RACK1 (Receptor for activated C kinase 1), Canis lupus

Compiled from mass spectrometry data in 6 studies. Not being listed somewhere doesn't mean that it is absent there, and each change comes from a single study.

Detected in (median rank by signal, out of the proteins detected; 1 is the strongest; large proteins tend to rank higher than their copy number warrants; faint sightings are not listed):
- endothelial colony-forming cells  #290 of 7200 (1 study)
- mammary tumor  #270 of 2000 (1 study)

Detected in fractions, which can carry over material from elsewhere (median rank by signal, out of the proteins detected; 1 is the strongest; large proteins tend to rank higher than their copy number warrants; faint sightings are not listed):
- dog uterine stromal cells, extracellular vesicles  #230 of 2200 (1 study)
- duodenum, mucus  #330 of 3300 (1 study)
- cecum, mucus  #330 of 2700 (1 study)
- jejunum, mucus  #370 of 3500 (1 study)
- adipose-derived mesenchymal stem cells, culture medium  #190 of 770 (1 study)
- ileum, mucus  #400 of 3100 (1 study)
- MDCK cells, extracellular vesicles  #210 of 780 (1 study)
- distal colon, mucus  #600 of 3600 (1 study)
- proximal colon, mucus  #610 of 3200 (1 study)